# Astrocyte-TurboID biotinylated proteins versus tdTomato control pull-downs in mouse cortex 24 h after LPS (rows 1–264 of 528)

Mice expressing the biotin ligase TurboID in astrocytes from an AAV, or a tdTomato control AAV, received biotin and a single peripheral injection of bacterial lipopolysaccharide (LPS) 24 h before harvest, a model of acute systemic inflammation. Biotinylated proteins were isolated from cortex homogenate with streptavidin beads. Comparing with the control pull-down separates proteins labelled in astrocytes from naturally biotinylated proteins and bead binders.

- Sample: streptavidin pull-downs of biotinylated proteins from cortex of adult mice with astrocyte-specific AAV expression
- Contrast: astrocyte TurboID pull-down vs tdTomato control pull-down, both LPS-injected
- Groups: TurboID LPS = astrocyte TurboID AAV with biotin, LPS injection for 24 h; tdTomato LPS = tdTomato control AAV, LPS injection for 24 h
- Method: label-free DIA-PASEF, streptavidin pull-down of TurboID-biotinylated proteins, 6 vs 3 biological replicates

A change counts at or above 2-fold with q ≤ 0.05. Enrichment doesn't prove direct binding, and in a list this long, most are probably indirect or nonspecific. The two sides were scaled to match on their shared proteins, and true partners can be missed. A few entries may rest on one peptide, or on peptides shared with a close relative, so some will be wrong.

Of 4286 proteins tested, 528 were enriched.

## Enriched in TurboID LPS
- Cdc42ep4 [42×]
- Uncharacterized protein C1orf198 homolog (Q8C3W1) [38×]
- Lmcd1 [34×]
- Myo6 [34×]
- Tsc22d4 [31×]
- Acbd5 [31×]
- Washc2 [28×]
- Agfg1 [26×]
- Map4 [22×]
- Limch1 [21×]
- Heph [21×]
- Eps15 [17×]
- Efhd2 [17×]
- Tjp1 [17×]
- Cnn3 [16×]
- Dag1 [16×]
- Ubxn2b [15×]
- Uncharacterized protein FLJ45252 homolog (Q6PIU9) [15×]
- Tjp2 [15×]
- Pea15 [14×]
- Nudcd2 [14×]
- Cr1l [14×]
- Amot [14×]
- Dtna [13×]
- Ctnnd2 [13×]
- Stim1 [13×]
- Crip2 [13×]
- Bcar3 [13×]
- Erbin [12×]
- Nebl [12×]
- Txn [12×]
- Snta1 [12×]
- Clmn [12×]
- Egfr [12×]
- Cct8 [11×]
- Snap29 [11×]
- Lzic [11×]
- Eif4b [11×]
- Ist1 [11×]
- Synrg [10×]
- Pdlim5 [10×]
- Lamtor1 [10×]
- Clint1 [10×]
- Tns3 [10×]
- Mtdh [10×]
- Pdlim4 [9.9×]
- Comt [9.8×]
- Sorbs1 [9.7×]
- Nudt9 [9.6×]
- Gfap [9.4×]
- Tp53bp2 [9.4×]
- Ppp1r1b [9.3×]
- Cadm4 [9.2×]
- Mertk [9.2×]
- Eps15l1 [9.2×]
- Ubap1 [8.9×]
- Tbc1d10a [8.9×]
- Epn2 [8.8×]
- Eef1d [8.8×]
- Ptpn12 [8.7×]
- Chmp4b [8.7×]
- Arl15 [8.6×]
- Birc6 [8.5×]
- Lypla2 [8.4×]
- Snx3 [8.4×]
- Ppp1r3g [8.3×]
- Epb41l2 [8.2×]
- As3mt [8×]
- Nherf1 [7.8×]
- Lpp [7.7×]
- Ndrg2 [7.7×]
- Slc39a12 [7.7×]
- Borcs5 [7.7×]
- Csrp1 [7.5×]
- Amer2 [7.5×]
- Ttc1 [7.5×]
- Ephx2 [7.4×]
- Dctn4 [7.4×]
- Dock1 [7.4×]
- Ankle2 [7.4×]
- Tdrp [7.3×]
- Ezr [7.2×]
- Fmn2 [7.2×]
- Glo1 [7.2×]
- Cplx1 [7.2×]
- Dlgap1 [7.1×]
- Begain [7.1×]
- Coro7 [7×]
- Ubap2l [6.9×]
- Wwc1 [6.9×]
- Cwf19l2 [6.9×]
- Upf1 [6.8×]
- Eif5 [6.6×]
- Tpd52l2 [6.6×]
- Rpap3 [6.4×]
- Sirpa [6.3×]
- Eif4g2 [6.3×]
- Tmod2 [6.2×]
- Rbm47 [6.2×]
- Pak2 [6.2×]
- Appl2 [6.1×]
- Enah [6.1×]
- Map6 [5.7×]
- Pkn2 [5.7×]
- Cttn [5.7×]
- Pdap1 [5.6×]
- Hs1bp3 [5.6×]
- Shank2 [5.4×]
- Kpna3 [5.4×]
- Cdc37l1 [5.4×]
- Ncam1 [5.4×]
- Neo1 [5.4×]
- Echdc1 [5.3×]
- Micall2 [5.3×]
- Nck1 [5.3×]
- Plscr3 [5.3×]
- Ktn1 [5.3×]
- Tbc1d5 [5.3×]
- Abi1 [5.3×]
- Nudt5 [5.2×]
- Dmd [5.2×]
- Jam3 [5.2×]
- Tbcel [5.1×]
- Chmp2b [5×]
- Spart [4.9×]
- Yes1 [4.9×]
- Glul [4.9×]
- Cfap418 [4.9×]
- Aftph [4.9×]
- Arhgap21 [4.9×]
- Slc1a2 [4.8×]
- Cog1 [4.8×]
- Ppp2r5a [4.8×]
- Lpcat1 [4.7×]
- Cyb5a [4.7×]
- Tnks1bp1 [4.7×]
- Sec22b [4.7×]
- Trim9 [4.6×]
- Lrrc4b [4.6×]
- Araf [4.6×]
- Rftn2 [4.6×]
- Mtfr1l [4.6×]
- Shroom2 [4.6×]
- Clasp2 [4.5×]
- Pkn1 [4.5×]
- Itgb8 [4.5×]
- Swap70 [4.5×]
- Pdxdc1 [4.5×]
- Rasa3 [4.4×]
- Acot1 [4.4×]
- Vwa5a [4.4×]
- Shisa9 [4.4×]
- Txnl1 [4.4×]
- Nf2 [4.4×]
- Lrp4 [4.3×]
- G6pdx [4.3×]
- Zyx [4.3×]
- Syap1 [4.3×]
- Nudc [4.3×]
- Slc38a3 [4.3×]
- Mob1b/Mob1a [4.2×]
- Phka1 [4.2×]
- Caskin1 [4.2×]
- Vipas39 [4.2×]
- Pdcl [4.2×]
- Snx1 [4.2×]

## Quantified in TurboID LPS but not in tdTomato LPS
- Cdv3 [6/6 replicates]
- Tank [6/6 replicates]
- Afg2a [6/6 replicates]
- Vps37a [6/6 replicates]
- Mavs [6/6 replicates]
- Tgoln1 [6/6 replicates]
- Amotl1 [6/6 replicates]
- Yap1 [6/6 replicates]
- Pappa [6/6 replicates]
- Snap23 [6/6 replicates]
- Nhsl1 [6/6 replicates]
- Ctdsp2 [6/6 replicates]
- Plekho2 [6/6 replicates]
- Irf3 [6/6 replicates]
- Osmr [6/6 replicates]
- Pag1 [6/6 replicates]
- Nkx2-5 [5/6 replicates]
- Eva1a [6/6 replicates]
- Nectin3 [6/6 replicates]
- Rassf2 [6/6 replicates]
- Csdc2 [6/6 replicates]
- Igsf11 [6/6 replicates]
- Cfap36 [6/6 replicates]
- Aven [6/6 replicates]
- Fam107a [6/6 replicates]
- Emd [6/6 replicates]
- Frs3 [6/6 replicates]
- Stau1 [6/6 replicates]
- Rell1 [6/6 replicates]
- Tdp2 [6/6 replicates]
- Pdcd4 [6/6 replicates]
- Mtrf1 [6/6 replicates]
- Btf3 [5/6 replicates]
- Togaram1 [6/6 replicates]
- Pex14 [6/6 replicates]
- Commd8 [6/6 replicates]
- Jpt2 [6/6 replicates]
- Trim12a [6/6 replicates]
- Jam2 [6/6 replicates]
- Megf10 [6/6 replicates]
- Dennd1b [6/6 replicates]
- Parg [6/6 replicates]
- Cacul1 [6/6 replicates]
- Tcf4 [6/6 replicates]
- Igdcc4 [6/6 replicates]
- Cdc123 [6/6 replicates]
- Nav3 [6/6 replicates]
- Notch1 [6/6 replicates]
- Ubap2 [6/6 replicates]
- Dapp1 [6/6 replicates]
- Farp2 [6/6 replicates]
- Zfyve16 [6/6 replicates]
- Tnrc6a [6/6 replicates]
- Nudt12 [6/6 replicates]
- Golga5 [6/6 replicates]
- Pym1 [6/6 replicates]
- Snupn [6/6 replicates]
- Cdkn1b [6/6 replicates]
- Ajap1 [6/6 replicates]
- Fcho2 [6/6 replicates]
- Tom1l1 [6/6 replicates]
- Klc4 [6/6 replicates]
- Nek1 [6/6 replicates]
- Pfdn1 [6/6 replicates]
- Gkap1 [6/6 replicates]
- Depdc7 [6/6 replicates]
- Chmp5 [6/6 replicates]
- Caskin2 [6/6 replicates]
- Stx2 [6/6 replicates]
- Flrt1 [6/6 replicates]
- Ccdc102a [6/6 replicates]
- Pttg1ip [5/6 replicates]
- Gab1 [6/6 replicates]
- Ccdc124 [6/6 replicates]
- Rgl3 [6/6 replicates]
- Mybbp1a [6/6 replicates]
- Nfat5 [6/6 replicates]
- Sybu [6/6 replicates]
- Terf2 [6/6 replicates]
- Sema6d [6/6 replicates]
- Trip4 [6/6 replicates]
- Notch2 [6/6 replicates]
- Smg9 [6/6 replicates]
- Bsdc1 [6/6 replicates]
- Fbxo30 [6/6 replicates]
- Mcrip2 [6/6 replicates]
- Kmt2d [6/6 replicates]
- Ccdc43 [6/6 replicates]
- Lrmda [5/6 replicates]
- Hsbp1 [5/6 replicates]
- Dok1 [6/6 replicates]
- Ece1 [6/6 replicates]
- Alkbh3 [6/6 replicates]
- Tnfaip8 [5/6 replicates]
- Tmcc1 [6/6 replicates]
- Tfeb [6/6 replicates]
- Gab2 [6/6 replicates]
- Cttnbp2nl [6/6 replicates]

Components of the dystrophin-associated complex (Dag1, Dtna) and the astrocytic phosphoprotein Pea15 are strongly enriched, as are Cdc42ep4, Tjp1, Tjp2 and the angiomotins Amot and Amotl1. Innate immune signalling adaptors Mavs and Tank were detected only in the TurboID pull-downs; because both sides received LPS, this shows they are labelled in astrocytes, not that LPS induced them.